**Homo sapiens WDR91 (WD repeat-containing protein 91) (entries 1 to 220 of 441)**

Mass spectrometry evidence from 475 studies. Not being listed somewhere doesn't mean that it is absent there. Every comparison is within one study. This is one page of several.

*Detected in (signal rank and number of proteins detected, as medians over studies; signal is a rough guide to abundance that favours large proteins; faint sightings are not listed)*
• gastric tumor tissue immune cells  #250 of 1600 (1 study)
• renal proximal tubular epithelial cells (Homo sapiens with BK polyomavirus)  #540 of 7500 (1 study)
• renal proximal tubular epithelial cells  #560 of 7500 (1 study)
• gastric tumor stroma  #280 of 1500 (1 study)
• gastric tumor tissue  #280 of 1500 (1 study)
• blood  #480 of 3400 (1 study)
• ovarian clear cell carcinoma cells  #680 of 6100 (1 study)
• K029A cells  #870 of 6600 (1 study)
• chronic lymphocytic leukemia cells  #940 of 3800 (3 studies, 910 to 1600)
• blastocyst  #1200 of 5800 (1 study)
• UPMD2 cells  #910 of 3200 (1 study)
• temporal artery  #1100 of 4200 (1 study)
• kidney  #1200 of 4500 (3 studies, 1100 to 2500)
• urothelial cells (Homo sapiens with BK polyomavirus)  #1500 of 7500 (1 study)
• urothelial cells  #1600 of 7500 (1 study)
• kidney cortex  #1400 of 6200 (1 study)
• iPSC-derived macrophages  #1300 of 4500 (4 studies, 1000 to 1700)
• occipital artery  #1300 of 4200 (1 study)
• cardiac organoids  #1600 of 6600 (1 study)
• iPSC-derived microglia  #1400 of 4800 (4 studies, 920 to 2000)
• retinal pigment epithelium  #1700 of 7100 (1 study)
• monocyte-derived macrophages  #1500 of 5700 (5 studies, 740 to 2400)
• soleus muscle  #1600 of 5800 (1 study)
• synovial membrane  #1800 of 7000 (1 study)
• adrenal gland  #1800 of 6900 (2 studies, 1500 to 2200)
• kidney tubulointerstitium  #1800 of 6800 (1 study)
• kidney tubules  #1600 of 5000 (1 study)
• white matter  #2000 of 6900 (1 study)
• SK-MEL-28 cells  #2500 of 11000 (1 study)
• OCI-Ly1 cells  #2100 of 7900 (1 study)
• skin tumor  #1900 of 6500 (1 study)
• MEL202 R625G-DEG cells  #2100 of 7900 (1 study)
• MNT-1 cells  #1800 of 5800 (2 studies, 1600 to 2100)
• SK-MEL-239 cells  #1700 of 4700 (1 study)
• substantia nigra  #1800 of 5200 (1 study)
• CD4+CCR6+ T cells  #1800 of 5000 (1 study)
• A-498 cells  #1800 of 5300 (2 studies, 1700 to 2000)
• GSC456 glioblastoma stem cells  #2100 of 7000 (1 study)
• skin  #1800 of 4700 (5 studies, 260 to 3100)
• exocrine pancreas  #2200 of 6700 (1 study)
• midbrain organoids  #2100 of 6300 (1 study)
• iPSC-derived retinal pigment epithelium  #2300 of 7600 (1 study)
• adipose tissue mast cells  #1500 of 3000 (1 study)
• infected red blood cells (Plasmodium falciparum with Homo sapiens)  #1200 of 1900 (1 study)
• microglia  #2300 of 7200 (1 study)
• IGROV1 cells  #2000 of 5200 (1 study)
• NCI-H929 cells  #2600 of 8500 (1 study)
• OCI-AML3 cells  #2000 of 5200 (2 studies, 1700 to 2300)
• skull bone marrow  #1800 of 4300 (1 study)
• peripheral blood mononuclear cells  #2200 of 6100 (4 studies, 1000 to 3800)
• prefrontal cortex  #2600 of 8500 (1 study)
• cortical organoids  #2000 of 4800 (1 study)
• tumor  #2300 of 6200 (1 study)
• RC-K8 cells  #2500 of 7800 (1 study)
• memory T cells  #2100 of 5500 (1 study)
• THP-1 macrophages (Homo sapiens with Vaccinia virus)  #2500 of 7200 (1 study)
• bone marrow reticulocytes  #1200 of 1700 (1 study)
• CD34+ hematopoietic stem/progenitor cells  #2400 of 7000 (1 study)
• meninges  #1600 of 3100 (1 study)
• THP-1 cells  #2200 of 5900 (13 studies, middle half 1700 to 2500)
• JJN-3 cells  #2700 of 8400 (1 study)
• pancreatic tumor  #2700 of 8200 (2 studies, 2600 to 2800)
• macrophages  #1800 of 3600 (2 studies, 1600 to 1900)
• pelvis  #2200 of 5400 (1 study)
• 92-1 cells  #1600 of 2900 (1 study)
• HFFF-TERT fibroblasts (Homo sapiens with human cytomegalovirus)  #2300 of 5800 (1 study)
• 451Lu cells  #1900 of 4000 (1 study)
• fibroblasts  #2500 of 6800 (1 study)
• lung  #2800 of 8800 (3 studies, 2500 to 3500)
• THP-1 cells (Homo sapiens with Semliki Forest virus)  #2100 of 4900 (1 study)
• melanoma  #2600 of 7300 (3 studies, 930 to 3700)
• bone marrow plasma cells  #2000 of 4400 (2 studies, 1500 to 2600)
• pancreas  #2400 of 6200 (3 studies, 1200 to 3600)
• kidney tubular epithelial cells  #3000 of 9200 (1 study)
• TEX cells  #2600 of 6800 (1 study)
• lentoid bodies  #2900 of 8700 (1 study)
• peripheral blood AML blasts  #2400 of 5500 (1 study)
• NALM-6 cells  #2900 of 8100 (1 study)
• head and neck squamous cell carcinoma tumor  #3100 of 9200 (1 study)
• peripheral blood leukemia cells  #2400 of 5600 (3 studies, 2300 to 2600)
• AML cells  #2500 of 5800 (4 studies, 2000 to 3200)
• CD4+ T cells  #2800 of 7700 (2 studies, 2300 to 3300)
• pelvis bone marrow  #2400 of 5500 (1 study)
• skull  #2100 of 4200 (2 studies, 1400 to 2800)
• naive T cells  #2400 of 5400 (1 study)
• MOLM-13 cells  #2900 of 7600 (2 studies, 2500 to 3300)
• WM239A cells  #2800 of 7200 (1 study)
• MD55A3 cells  #2900 of 7700 (1 study)
• medulloblastoma tumor  #3100 of 8300 (1 study)
• BT-20 cells  #3100 of 8100 (1 study)
• spleen  #1900 of 3200 (1 study)
• skin mast cells  #1900 of 2900 (1 study)
• pancreatic islets  #2600 of 5800 (2 studies, 2400 to 2800)
• NB1 cells  #3200 of 8300 (2 studies, 2500 to 3800)
• MV4-11 cells  #2800 of 6700 (5 studies, 1400 to 3500)
• skeletal muscle  #2400 of 4900 (2 studies, 1700 to 3100)
• cervical squamous cell carcinoma cells  #2800 of 6300 (1 study)
• cultured breast cell line  #2900 of 6900 (1 study)
• dermal fibroblasts  #2800 of 6400 (3 studies, 2000 to 3200)
• medulloblastoma  #3100 of 7700 (2 studies, 3000 to 3200)
• CD3+ T cells  #2000 of 3100 (1 study)
• breast  #2900 of 6600 (2 studies, 2500 to 3300)
• TIG-3 cells  #3000 of 6700 (1 study)
• U-87 MG cells  #3200 of 7900 (2 studies, 2600 to 3900)
• H1792 cells  #2000 of 2900 (1 study)
• peripheral blood leukocytes  #2400 of 4100 (1 study)
• neutrophils  #2300 of 3900 (2 studies, 1800 to 2900)
• RPTEC/TERT1 cells  #2300 of 4000 (1 study)
• Huh7 cells (Homo sapiens with MERS coronavirus)  #3100 of 6900 (1 study)
• proximal tubular epithelial cells  #3000 of 6400 (1 study)
• EOL-1 cells  #2900 of 5900 (1 study)
• testis  #2800 of 5700 (1 study)
• vertebra bone marrow  #2800 of 5400 (1 study)
• brain  #2700 of 5100 (3 studies, 1200 to 3100)
• MM.1S cells  #3000 of 6400 (6 studies, 2200 to 3900)
• LGG275 astrocytoma cells  #2800 of 5300 (1 study)
• cerebral cortex  #2900 of 5600 (3 studies, 2600 to 3700)
• D283 Med cells  #3700 of 9600 (1 study)
• brainstem  #2400 of 4000 (1 study)
• heart left ventricle  #2900 of 5500 (3 studies, 670 to 3800)
• keratinocytes  #2400 of 3800 (1 study)
• exocrine pancreas parenchyma  #3000 of 5900 (1 study)
• N/TERT-1 keratinocytes  #3200 of 6900 (1 study)
• RCC4 cells  #3100 of 6300 (1 study)
• fibroblasts (Homo sapiens with human cytomegalovirus)  #3200 of 6600 (1 study)
• HFFF2 cells  #3200 of 6700 (1 study)
• leukemic stem/progenitor cells  #3500 of 7800 (1 study)
• fibroblasts (Homo sapiens with Human betaherpesvirus 5)  #3300 of 6900 (1 study)
• THP-1 macrophages  #2900 of 5500 (6 studies, 2400 to 3400)
• ovarian carcinoma  #2600 of 4400 (1 study)
• mobilized peripheral blood CD34+ cells  #3600 of 8300 (1 study)
• articular chondrocytes  #3400 of 7200 (1 study)
• LX-2 cells  #3400 of 7300 (2 studies, 1800 to 5000)
• vertebra  #3000 of 5700 (1 study)
• temporal cortex  #2800 of 4800 (2 studies, 2400 to 3100)
• blood neutrophils  #2600 of 4100 (6 studies, 1800 to 2800)
• liver  #2900 of 5200 (8 studies, middle half 2600 to 3400)
• hepatocytes  #2900 of 5100 (1 study)
• RS4;11 cells  #3100 of 5800 (1 study)
• breast tumor  #2700 of 4500 (4 studies, 900 to 3100)
• skin-derived mast cells  #2600 of 4100 (1 study)
• bronchoalveolar lavage fluid  #2800 of 4600 (1 study)
• KURAMOCHI cells  #2900 of 5100 (1 study)
• MDA-MB-468 cells  #3800 of 8800 (2 studies, 3800 to 3900)
• LS180 cells  #4300 of 11000 (1 study)
• aortic valve  #2500 of 3800 (1 study)
• HFFF-TERT fibroblasts (Homo sapiens with Human betaherpesvirus 5)  #3400 of 7000 (2 studies, 3200 to 3700)
• HEK293T cells  #3600 of 7700 (12 studies, middle half 3200 to 4100)
• U937 cells  #3500 of 7300 (1 study)
• Ramos cells  #3400 of 6700 (2 studies)
• OKF6/TERT1 cells  #2700 of 4100 (1 study)
• MIA PaCa-2 cells  #3500 of 7000 (3 studies, 3100 to 4700)
• esophagus  #3200 of 6000 (1 study)
• ovarian tumor  #3600 of 7300 (3 studies, 2800 to 3800)
• tonsil  #2900 of 5000 (1 study)
• iPSC-derived neural cells  #3800 of 8300 (1 study)
• organotypic epidermis  #3400 of 6700 (1 study)
• lung tumor  #3400 of 6600 (3 studies, 2000 to 4200)
• pancreatic stroma  #3100 of 5300 (1 study)
• Flp-In 293 cells  #3700 of 7700 (1 study)
• OCI-AML5 cells  #3200 of 5900 (1 study)
• choroid plexus organoids  #3400 of 6300 (1 study)
• sperm  #3500 of 6800 (2 studies, 2900 to 4100)
• frontal cortex  #3100 of 5500 (2 studies, 2700 to 3600)
• pancreatic neuroendocrine neoplasm  #3600 of 7000 (1 study)
• Mono-Mac-6 cells  #3300 of 6000 (1 study)
• AML blasts  #3200 of 5800 (2 studies, 3000 to 3500)
• bronchial epithelial cells  #3200 of 5500 (1 study)
• PL-21 cells  #3200 of 5700 (1 study)
• HCT116 cells  #4100 of 9000 (3 studies, 3800 to 4500)
• LNCaP cells  #3500 of 6700 (3 studies, 2900 to 4500)
• subcutaneous adipose tissue  #3000 of 4800 (2 studies, 2600 to 3300)
• craniopharyngioma  #3100 of 5300 (1 study)
• OCI-AML2 cells  #3400 of 6100 (1 study)
• embryoid bodies  #4300 of 9500 (1 study)
• VL-17A cells  #3400 of 6100 (1 study)
• hippocampus  #3000 of 4700 (2 studies, 2500 to 3600)
• right atrium  #3200 of 5300 (1 study)
• Jurkat cells  #3800 of 7500 (7 studies, 3500 to 5000)
• SD-1 cells  #3400 of 5700 (1 study)
• intermediate monocytes  #2900 of 4100 (1 study)
• HepG2 cells  #4100 of 8200 (9 studies, middle half 3400 to 4400)
• myocardium  #3500 of 6000 (1 study)
• JeKo-1 cells  #3400 of 5500 (1 study)
• iPSC-derived dopaminergic neurons  #4200 of 8800 (1 study)
• pericytes  #3600 of 6500 (1 study)
• valve interstitial cells  #4000 of 7600 (1 study)
• COR-L24 cells  #4200 of 8500 (1 study)
• left atrium  #3300 of 5300 (1 study)
• HFFF2 cells (Homo sapiens with Human betaherpesvirus 5)  #3800 of 6800 (1 study)
• OVSAHO cells  #3200 of 5000 (1 study)
• MCF10A cells  #3900 of 7400 (3 studies, 3700 to 4200)
• induced neurons  #4000 of 7600 (3 studies, 2600 to 5500)
• RKO cells  #3900 of 7300 (3 studies, 3900 to 4500)
• Ewing sarcoma xenograft tumors (Homo sapiens with Mus musculus)  #3400 of 5600 (1 study)
• iPSC-derived neurons  #4000 of 7500 (4 studies, 1900 to 4400)
• U251 cells  #3700 of 6600 (2 studies, 3000 to 4500)
• ARPE-19 cells  #4200 of 8300 (1 study)
• LNCaP AI cells  #3800 of 6700 (1 study)
• cerebral organoids  #3900 of 7200 (4 studies, 3200 to 3900)
• T cells  #3400 of 5400 (1 study)
• T-ALL cells  #4000 of 7500 (1 study)
• Flp-In T-REx 293 cells  #4200 of 8300 (1 study)
• SK-MEL-2 cells  #3700 of 6600 (1 study)
• metastatic pancreatic ductal adenocarcinoma tumor  #3900 of 7000 (1 study)
• bronchial epithelial cells (Homo sapiens with Severe acute respiratory syndrome-related coronavirus)  #3400 of 5400 (1 study)
• mesangial cells  #3900 of 6800 (1 study)
• T2 cells  #3200 of 4700 (1 study)
• colon  #3600 of 5800 (2 studies, 3100 to 4100)
• oral squamous cell carcinoma  #3200 of 4600 (1 study)
• U2OS cells  #4300 of 8300 (4 studies, 3800 to 4800)
• iPSC-derived astrocytes  #4000 of 6900 (2 studies, 3700 to 4200)
• Huh7 cells  #4100 of 7600 (7 studies, 3000 to 5100)
• K562 cells  #4100 of 7300 (13 studies, middle half 3200 to 4600)
• pericytes (Homo sapiens with Human immunodeficiency virus 1 with Severe acute respiratory syndrome coronavirus 2)  #3800 of 6500 (1 study)
• NCI-H2030 cells  #4200 of 7900 (1 study)
• SH-SY5Y cells  #4100 of 7500 (11 studies, middle half 3400 to 4800)
• OPM-2 cells  #4300 of 8100 (1 study)
• skin organoid epidermis  #4000 of 7100 (1 study)
• HUVEC-CS cells  #3700 of 5900 (1 study)